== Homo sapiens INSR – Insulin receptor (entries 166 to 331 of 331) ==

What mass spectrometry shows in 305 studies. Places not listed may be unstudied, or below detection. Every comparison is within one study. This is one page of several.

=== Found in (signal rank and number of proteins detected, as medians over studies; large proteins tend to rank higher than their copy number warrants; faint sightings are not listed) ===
* foreskin fibroblasts | no. 5000 of 7200 (1 study)
* HFFF-TERT fibroblasts (Homo sapiens with Human betaherpesvirus 5) | no. 5200 of 7800 (1 study)
* Huh7 cells (Homo sapiens with Severe acute respiratory syndrome coronavirus 2) | no. 5100 of 7600 (1 study)
* MDA-MB-231 cells | no. 5700 of 9400 (3 studies, 2500 to 5900)
* HUVEC | no. 5700 of 8900 (2 studies, 5300 to 6000)
* A549 cells (Homo sapiens with Influenza A virus) | no. 5500 of 8600 (1 study)
* colon organoids | no. 5200 of 7500 (1 study)
* kidney endothelial cells | no. 5600 of 8500 (1 study)
* Jurkat cells | no. 5400 of 7700 (1 study)
* brain endothelial cells | no. 5600 of 8500 (1 study)
* NCI-H660 cells | no. 6000 of 9500 (1 study)
* endothelial colony forming cells | no. 5600 of 8300 (1 study)
* KCNR cells | no. 6100 of 8700 (1 study)
* 1321N1 cells | no. 6900 of 11000 (1 study)

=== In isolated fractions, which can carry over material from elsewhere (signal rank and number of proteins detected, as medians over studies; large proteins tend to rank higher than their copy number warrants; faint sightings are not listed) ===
* REH cells, cell surface | no. 15 of 2300 (1 study)
* plasma cells, cell surface | no. 24 of 3500 (1 study)
* RS4;11 cells, cell surface | no. 38 of 2600 (1 study)
* B-ALL cell lines, cell surface | no. 26 of 750 (1 study)
* BV-173 cells, cell surface | no. 48 of 2500 (1 study)
* THP-1 cells, cell surface | no. 23 of 540 (1 study)
* SUP-B15 cells, cell surface | no. 50 of 2300 (1 study)
* BEL-1 cells, cell surface | no. 52 of 2300 (1 study)
* SEM cells, cell surface | no. 54 of 2400 (1 study)
* TOM-1 cells, cell surface | no. 58 of 2300 (1 study)
* MIA PaCa-2 cells, cell surface | no. 46 of 1300 (1 study)
* EBV B lymphoblastoid cells, cell surface | no. 66 of 2700 (1 study)
* PANC-1 cells, cell surface | no. 53 of 1400 (1 study)
* T128 cells, cell surface | no. 93 of 2800 (1 study)
* HF-TERT fibroblasts, cell surface (Homo sapiens with human cytomegalovirus) | no. 79 of 1700 (1 study)
* myeloma cell lines, cell surface | no. 65 of 850 (1 study)
* KOPN-8 cells, cell surface | no. 110 of 2100 (1 study)
* Jurkat cells, extracellular vesicles | no. 140 of 3600 (1 study)
* HaCaT cells, cell surface | no. 110 of 1100 (1 study)
* L363 cells, cell surface | no. 190 of 3000 (1 study)
* CD138+ myeloma plasma cells, cell surface | no. 87 of 510 (1 study)
* HFFF-TERT fibroblasts, cell surface | no. 170 of 1900 (2 studies, 110 to 230)
* AMO-1 cells, cell surface | no. 220 of 2600 (3 studies, 170 to 240)
* retinal pigment epithelium, mitochondria-enriched fraction | no. 310 of 4100 (1 study)
* Caco-2 cells, membranes | no. 310 of 2600 (1 study)
* ARH-77 cells, cell surface | no. 330 of 2500 (1 study)
* myeloma plasma cells, cell surface | no. 320 of 2000 (1 study)
* LAPC-4 cells, extracellular vesicles | no. 570 of 5600 (1 study)
* MM.1S cells, cell surface | no. 420 of 2900 (1 study)
* HEK293T cells, extracellular vesicles | no. 490 of 3400 (2 studies, 350 to 630)
* RPMI 8226 cells, cell surface | no. 450 of 2900 (2 studies, 370 to 530)
* Ewing sarcoma xenograft tumors, plasma membrane (Homo sapiens with Mus musculus) | no. 370 of 1800 (1 study)
* pancreatic stellate cells, cell surface | no. 410 of 1800 (1 study)
* MOLM-14 cells, extracellular vesicles | no. 550 of 2800 (1 study)
* pancreatic cancer cell lines, cell surface | no. 850 of 3600 (1 study)
* metastatic melanoma tissue, extracellular vesicles | no. 1200 of 6000 (1 study)
* HEK293T cells, REEP5-positive ER membrane vesicles | no. 940 of 3700 (1 study)
* N/TERT keratinocytes, cell surface | no. 840 of 2800 (1 study)
* A549 cells, early endosomes (Homo sapiens with Influenza A virus) | no. 1800 of 7400 (1 study)
* angular gyrus, sarkosyl-insoluble fraction | no. 1800 of 7500 (1 study)
* A549 cells, late endosomes (Homo sapiens with Influenza A virus) | no. 1900 of 7200 (1 study)

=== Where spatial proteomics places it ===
* plasma membrane | Flp-In 293 cells, U2OS cells, HCC827 cells, NCI-H322 cells, U251 cells, HEK293 cells, SGBS adipocytes, iNeurons

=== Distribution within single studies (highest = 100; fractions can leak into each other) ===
* HCC1187 cells 100, HCC1569 cells 62, BT-549 cells 48, HCC1937 cells 46, down to HCC70 cells 27
* HCC1419 cells 100, HCC1143 cells 48, SUM149PT cells 45, CAL-51 cells 43, down to T47D cells 24
* MDA-MB-468 cells 100, HCC1599 cells 73, HCC2157 cells 64, MDA-MB-231 cells 62, down to MDA-MB-453 cells 44
* hepatocytes 100, Kupffer cells 41, hepatic stellate cells 9
* embryoid bodies 100, embryonic stem cells 92, foreskin fibroblasts 47
* REH cells cell surface 100, TOM-1 cells cell surface 29, SEM cells cell surface 24, SUP-B15 cells cell surface 21, down to KOPN-8 cells cell surface 9
* RS4;11 cells 100, MOLM-13 cells 87, EOL-1 cells 78, HL-60 cells 78, down to ME-1 cells 17
* COG-LL-355h cells 100, REH cells 82, SUP-B15 cells 71, 697 cells 70, down to BE-13 cells 13
* COR-L24 cells 100, TT cells 42, KYSE-270 cells 33, SU.86.86 cells 1
* Caco-2 cells membranes 100
* HCT116 cells 100, HEK293T cells 86, RPE1 cells 61, U2OS cells 38
* fractions of HEK293T cells: REEP5-positive ER membrane vesicles 100, microsomes 40, whole 22
* fractions of HEK293T cells: SEC61b-positive ER membrane vesicles 100, microsomes 54, whole 35

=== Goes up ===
* primary B cells isolated from human peripheral blood and cultured; EBV infection (4 days) vs uninfected: 2.2× (n=3)
* primary B cells isolated from human peripheral blood and cultured; EBV infection (7 days) vs uninfected: 2.2× (n=3)
* primary B cells isolated from human peripheral blood and cultured; EBV infection (14 days) vs uninfected: 3.3× (n=3)
* primary B cells isolated from human peripheral blood and cultured; EBV infection (28 days) vs uninfected: 4.2× (n=3)
* human C3A hepatocellular carcinoma cells; 3D culture vs 2D culture: 1.5× (n=3)
* 10-week cortical organoids differentiated from human induced pluripotent stem cells vs human induced pluripotent stem cells (UCLiOO017-A-1 line); cortical organoids (BrainPhys medium) vs undifferentiated iPSCs: quantified only in BrainPhys organoid (n=3)
* cultured human cells (FamC set); Torin plus ATR inhibitor vs Torin alone: 1.8× (n=4)
* human neural stem cells differentiated in culture for 14 days vs human neural stem cells in culture; 14 days of differentiation (PBS) vs undifferentiated: 2.4× (n=3)
* human HCC827 lung adenocarcinoma cells; gefitinib-resistant HCC827/GR vs parental HCC827: 1.9× (n=3)
* extracellular vesicles from human HEK-293T cells; TSPAN2 overexpression vs CD63 overexpression: 1.5× (n=3)
* human Huh7 hepatoma cells; 10 mM FAC vs untreated: 1.7× (n=4)
* human Huh7 hepatoma cells; 10 mM FAC with copper vs untreated: 2× (n=4)
* NP-40-soluble fraction of human IMR90 lung fibroblasts; replicative senescent vs proliferative: 3.1× (n=4)
* human induced pluripotent stem cells 201B7 vs human dermal fibroblasts HDF1388 in culture; iPSC 201B7 vs parental dermal fibroblasts: 1.8× (n=3)
* human KOLF2.1J iPSCs differentiated into neurons in culture; day 10 of neuronal differentiation vs undifferentiated iPSCs: 1.6× (n=5)
* human KOLF2.1J iPSCs differentiated into neurons in culture; day 14 of neuronal differentiation vs undifferentiated iPSCs: 2.3× (n=5)
* human KOLF2.1J iPSCs differentiated into neurons in culture; day 21 of neuronal differentiation vs undifferentiated iPSCs: 2.1× (n=5)
* human Ff-I01 iPSCs differentiated into hepatocyte-like cells in 2D culture; day 7 of differentiation vs day 0 iPSCs: 1.4× (n=3)
* human Ff-I01 iPSCs differentiated into hepatocyte-like cells in 2D culture; day 11 of differentiation vs day 0 iPSCs: 1.9× (n=3)
* human Ff-I01 iPSCs differentiated into hepatocyte-like cells in 2D culture; day 13 of differentiation vs day 0 iPSCs: 4.3× (n=3)
* human Ff-I01 iPSCs differentiated into hepatocyte-like cells in 2D culture; day 17 of differentiation vs day 0 iPSCs: 13× (n=2)
* human Ff-I01 iPSCs differentiated into hepatocyte-like cells in 2D culture; day 21 of differentiation vs day 0 iPSCs: 8.6× (n=3)
* human jejunal enteroids derived from adult stem cells; apical-out suspension culture vs Matrigel culture, both in differentiation medium for 6 days: 2.1× (n=4)
* human K029A melanoma cells; pitavastatin (24 h) vs DMSO, in BRAF-inhibitor resistant cells: 1.5× (n=3)
* immortalized human KM155C25 skeletal muscle satellite cells; differentiation day 2 (48 h) vs proliferating myoblasts (day -1): 1.6× (n=3)
* immortalized human KM155C25 skeletal muscle satellite cells; differentiation day 3 (72 h) vs proliferating myoblasts (day -1): 1.8× (n=3)
* immortalized human KM155C25 skeletal muscle satellite cells; differentiation day 4 (96 h) vs proliferating myoblasts (day -1): 1.6× (n=3)
* liver tissue from patients with hepatocellular carcinoma; hepatocellular carcinoma tumor vs adjacent non-tumor tissue: 1.9× (n=124)
* early-stage non-small cell lung cancer tumours; large cell neuroendocrine carcinoma vs adenocarcinoma: 1.4× (n=10)
* human LX2 hepatic stellate cells; A-83-01 vs no inhibitor, both with TGFb: 2.3× (n=3)
* human LX2 hepatic stellate cells; 25% cell-free amniotic fluid vs none, both with TGFb: 1.9× (n=3)
* human MM1.S multiple myeloma cells; dexamethasone vs solvent control: 1.8× (n=4)
* human MM1.S multiple myeloma cells; dexamethasone plus spironolactone 10 µM vs solvent control: 1.7× (n=4)
* chromatin-enriched fraction of human H9 naive pluripotent stem cells; DNMT3L knockout vs wild type: 4.7× (n=3)
* in vitro differentiated human SGBS adipocytes; 10 µM TBBPA vs DMSO (4 days): 2× (n=4)
* in vitro differentiated human SGBS adipocytes; 10 µM TCBPA vs DMSO (4 days): 2× (n=4)
* in vitro differentiated human SGBS adipocytes; 10 µM TCBPA vs DMSO (8 days): 1.8× (n=4)
* culture supernatant of human THP-1 cells; TNF plus cycloheximide (4 h) vs before treatment: 5.2× (n=4)
* culture supernatant of human THP-1 cells; TNF plus cycloheximide (24 h) vs before treatment: 3.6× (n=4)
* PMA-differentiated human THP-1 macrophages; MVA infection (12 h) vs mock-infected (12 h): 1.8× (n=2)
* PMA-differentiated human THP-1 macrophages; MVA infection with cytosine arabinoside (12 h) vs mock-infected (12 h): 1.7× (n=2)
* small extracellular vesicles from human triple-negative breast cancer cells; chloroquine vs untreated: 1.4× (n=3)
* extracellular vesicles from human U266 multiple myeloma cells vs extracellular vesicles from human MM.1s multiple myeloma cells; U266 EVs vs MM.1s EVs: 240× (n=3)

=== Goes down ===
* human A375 melanoma cells; CR-1-31-B (10 nM, 36 h) vs DMSO: quantified only in A375 DMSO (n=4)
* human ASC/TERT1 adipose-derived mesenchymal stem cells carrying an empty vector; osteogenic induction for 14 days vs growth medium (day 0), mock control cells: 2.7× (n=3)
* cell surface-enriched proteins from primary human CD14+ monocytes cultured overnight; IFNα2a vs untreated: 1.6× (n=5)
* FACS-sorted erythroid cells from in vitro differentiation of human CD34+ hematopoietic stem and progenitor cells; orthochromatic stage vs polychromatophilic stage: 3.5× (n=4)
* human HEK293T cells; MG132 vs DMSO in complete medium: 1.5× (n=4)
* human HEK293T cells; MG132 vs DMSO in cysteine-free medium: 1.7× (n=4)
* immature hepatocytes (day 16 of differentiation) derived from human embryonic stem cells; HNF4A DNA-binding domain deletion vs wild type, at day 16: 3.9× (n=4)
* human Huh7.5 hepatoma cells transduced with lentivirus; Zika virus infection vs mock, in empty-vector control cells: 2.4× (n=4)
* human Huh7.5 hepatoma cells transduced with lentivirus; dengue virus 2 infection vs mock, in empty-vector control cells: 1.8× (n=5)
* proliferative early-passage human IMR90 lung fibroblasts; Inflachromene (5 days) vs untreated: quantified only in untreated (n=3)
* H9 human embryonic stem cells differentiating into induced neurons by NGN2 induction; day 2 vs day 0 of neuronal differentiation: 1.5× (n=2)
* H9 human embryonic stem cells differentiating into induced neurons by NGN2 induction; day 4 vs day 0 of neuronal differentiation: 1.5× (n=2)
* human iPSC-derived endothelial cells vs human induced pluripotent stem cells; iPSC-derived endothelial cells (day 21) vs undifferentiated iPSCs: 3.3× (n=3)
* human induced pluripotent stem cells differentiated into keratinocytes in culture; day 17 of differentiation vs day 0: 1.6× (n=5)
* human induced pluripotent stem cells differentiated into keratinocytes in culture; passage 0 vs day 17 of differentiation: 2.1× (n=5)
* human KOLF2.1J iPSCs differentiated into neurons in culture; day 3 of neuronal differentiation vs undifferentiated iPSCs: 1.8× (n=5)
* human JMSU1 bladder cancer cells; erdafitinib-resistant vs parental: 1.5× (n=3)
* human K029A melanoma cells; pitavastatin plus GGPP vs pitavastatin alone, in BRAF-inhibitor resistant cells: 1.3× (n=3)
* membrane proteins from human lung adenocarcinoma cell lines; CL1-5 cell line vs CL1-0 cell line: 2.3× (n=3)
* human MCF7 breast cancer cells; tamoxifen-resistant (TAMR) cells with 4-hydroxytamoxifen vs parental cells in normal medium: 1.7× (n=3)
* human MCF7 breast cancer cells; long-term estrogen deprivation vs parental regular medium: 1.6× (n=3)
* extracellular vesicles secreted by human MOLM-14 acute myeloid leukemia cells; 100 nM crenolanib vs DMSO control: 1.3× (n=3)
* extracellular vesicles secreted by human MOLM-14 acute myeloid leukemia cells; 10 nM crenolanib plus 50 nM HPI-1 vs DMSO control: 1.4× (n=3)
* surface proteins of human monocyte-derived macrophages differentiated in culture from CD14+ blood monocytes; interferon gamma (M1 polarisation) vs M-CSF-only control: 1.9× (n=2)
* formalin-fixed paraffin-embedded pancreas tissue from people; acinar cell carcinoma vs normal: 2× (n=9)
* human POE Ewing sarcoma cells with doxycycline-inducible EWSR1-FLI1 shRNA; doxycycline-induced EWSR1-FLI1 knockdown vs untreated: 2.1× (n=3)
* human induced pluripotent stem cell-derived retinal pigment epithelium monolayers; 12 h after enzymatic dissociation vs undissociated monolayer: 1.7× (n=3)
* human induced pluripotent stem cell-derived retinal pigment epithelium monolayers; 48 h after enzymatic dissociation vs undissociated monolayer: 1.9× (n=3)
* human SH-SY5Y neuroblastoma cells; differentiated vs undifferentiated, wild type: quantified only in Undiff WT (n=3)
* PMA-differentiated human THP-1 macrophages vs human THP-1 cells; PMA-differentiated M0 macrophages vs undifferentiated THP-1 monocytes: 2.1× (n=3)

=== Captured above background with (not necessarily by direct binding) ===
* streptavidin pull-downs of surface proximity-biotinylated proteins from human BLM melanoma cells; anti-PD-L1 proximity biotinylation pull-down vs IgG1 isotype control: 3.1× (n=3)
* UV-crosslinked human HCT116 cells, RNA-crosslinked proteins released by targeted RNase H digestion; RNase H digestion of 28S rRNA vs no RNase H: 2.1× (n=5)
* BirA*-FLAG bait BioID streptavidin pull-downs from human Flp-In T-REx 293 cells; Kir2.1 Δ314-315 mutant BioID vs transmembrane control BioID: quantified only in Kir2.1 mutant (n=3)
* streptavidin pull-downs from human Flp-In T-REx HEK293 cells expressing BirA* fusion proteins, treated with tetracycline and biotin; EPHB6-BirA*-FLAG pull-down vs YFP-BirA*-FLAG control: quantified only in EPHB6 bait (n=3)
* cell surface of human 293T cells; biotinylated glycoproteins vs non-biotinylated background, parental cells: 430× (n=4)
* cell surface of human 293T cells; biotinylated glycoproteins vs non-biotinylated background, TECPR2 mutant cells: 1400× (n=4)
* streptavidin pull-downs from human HEK293 T-REx cells expressing BirA*-FLAG fusions, induced with tetracycline and treated with biotin; EPHA2-BirA*-FLAG BioID vs YFP-BirA*-FLAG control: quantified only in EPHA2 BioID (n=3)
* streptavidin pull-downs of cell-surface proximity-labelled human MEL562 melanoma cells; TLR7 probe vs IgG control: 30× (n=3)
* KMT2A-rearranged B-cell precursor acute lymphoblastic leukemia patient-derived xenograft cells isolated from spleens of NSG mice; surface biotinylation pull-down vs non-biotinylated control: quantified only in Biotinylated (n=11)
* NeutrAvidin pull-downs from polarized human T84 cell monolayers on transwell inserts; basolateral biotinylated pull-down vs non-biotinylated background: 22× (n=4)

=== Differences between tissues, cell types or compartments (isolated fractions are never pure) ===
* Homo sapiens; primary adipocytes vs stromal vascular fraction: 1.6× higher (n=7)
* cortical brain tissue of healthy adult humans; isolated cerebral vessels vs bulk cortical tissue: 2.4× higher (n=4)
* conditioned medium of human DiFi colorectal cancer cells grown in a 3D hollow-fiber bioreactor; heavy EVs vs small EVs: 9.3× lower (n=4)
* conditioned medium of human DiFi colorectal cancer cells grown in a 3D hollow-fiber bioreactor; non-vesicular fraction vs small EVs: quantified only in Small EVs (n=4)
* Homo sapiens; foreskin fibroblasts vs H9 embryonic stem cells: 1.4× lower (n=3)
* Homo sapiens; foreskin fibroblasts vs HS980 embryonic stem cells: 1.9× lower (n=3)
* Homo sapiens; hepatic stellate cells vs hepatocytes: 10× lower (n=3)
* extracellular vesicles from conditioned medium of human Jurkat cells; 30,000 g pellet vs 10,000 g pellet: 1.6× higher (n=3)
* extracellular vesicles from conditioned medium of human Jurkat cells; 100,000 g pellet vs 10,000 g pellet: 1.9× higher (n=3)
* extracellular vesicles from human MDA-MB-231 breast cancer cells; MoVes vs small EVs: 1.7× higher (n=3)
* Homo sapiens; ductal organoids vs exocrine tissue: 3.9× lower (n=2)
* Homo sapiens; islets vs exocrine tissue, non-pregnant: 2.6× lower (n=6)

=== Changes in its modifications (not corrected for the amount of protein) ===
* K1047 GlyGly(K) remnant of ubiquitin and ISG15 conjugation (P06213): lipid droplets isolated from oleic acid-treated, Mycobacterium tuberculosis-infected human THP-1 macrophages; ISG15 knockdown vs control: 2.2× higher (n=3)
* K1057 ubiquitylation (GlyGly on lysine) (P06213): left atrial appendage tissue of patients undergoing cardiac valve surgery; atrial fibrillation vs sinus rhythm: 1.7× higher (n=3)